rpl-19 (Large ribosomal subunit protein eL19) in Caenorhabditis elegans [O02639]

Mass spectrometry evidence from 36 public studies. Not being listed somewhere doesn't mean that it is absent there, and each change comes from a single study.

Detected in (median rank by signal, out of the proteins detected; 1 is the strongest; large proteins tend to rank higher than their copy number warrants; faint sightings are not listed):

  L4 larva	#63 of 3800 (2 studies, 36 to 90)
  whole worm	#41 of 1400 (1 study)
  embryo	#48 of 1900 (1 study)
  whole organism	#70 of 3800 (7 studies, 41 to 100)
  whole body	#86 of 4900 (10 studies, middle half 40 to 280)
  gonad	#65 of 2500 (1 study)
  gravid adult	#93 of 3400 (1 study)
  larva	#110 of 3300 (1 study)
  adult worm	#84 of 2100 (1 study)
  intestine	#90 of 2100 (1 study)
  whole animal	#130 of 4300 (5 studies, 69 to 410)
  germline	#110 of 720 (1 study)
  young adult	#240 of 3000 (4 studies, 70 to 580)
  dauer larva	#340 of 3100 (1 study)

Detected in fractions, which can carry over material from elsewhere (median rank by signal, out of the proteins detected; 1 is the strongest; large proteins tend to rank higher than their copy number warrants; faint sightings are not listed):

  L4 larva, mitochondria	#17 of 5900 (1 study)
  whole animal, polysomes	#25 of 2900 (1 study)
  whole animal, insoluble fraction	#50 of 3900 (1 study)
  whole-animal lysate, insoluble fraction	#190 of 2700 (1 study)
  whole-animal lysate, soluble fraction	#240 of 4000 (1 study)
  larva, soluble fraction	#140 of 790 (1 study)

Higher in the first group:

  whole daf-2(e1370) mutant Caenorhabditis elegans larvae | L3 larvae (exiting dauer) vs dauer larvae | 4.6× (n=3)
  insoluble fraction of lysate from non-synchronized hsp-17 deletion Caenorhabditis elegans heated at 37 °C | added Hsp16.2 vs no added chaperone | 3.3× (n=4)

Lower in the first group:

  single whole adult Caenorhabditis elegans worms | adult day 10 vs adult day 1 | 4.1× (n=10)
  single whole adult Caenorhabditis elegans worms | adult day 5 vs adult day 1 | 3× (n=11)
  insoluble protein aggregates from Caenorhabditis elegans | day 6 vs day 0, wild type | 1.7× (n=3)
  soluble fraction of lysate from non-synchronized hsp-17 deletion Caenorhabditis elegans heated at 37 °C | added Hsp17 vs no added chaperone | 1.6× (n=4)
  whole adult C. elegans worms | day 5 vs day 1 of adulthood, wild type | 2.7× (n=4)
  whole adult C. elegans worms | day 15 vs day 1 of adulthood, wild type | 3.3× (n=4)
  whole adult C. elegans worms | daf-2(e1370) vs wild type, both at day 15 of adulthood | 1.9× (n=4)
  whole adult Caenorhabditis elegans worms fed E. coli HT115 | tif-1A RNAi vs control RNAi at adult day 12 | 1.9× (n=5)
  whole adult Caenorhabditis elegans worms fed E. coli HT115 | adult day 12 vs adult day 2, both control RNAi | 1.8× (n=5)
  whole day 5 adult Caenorhabditis elegans worms | rpn-6 RNAi vs empty vector RNAi | 2× (n=3)
  whole wild-type Caenorhabditis elegans worms grown on E. coli | metformin (100 mM) vs untreated, in wild-type worms | 1.5× (n=3)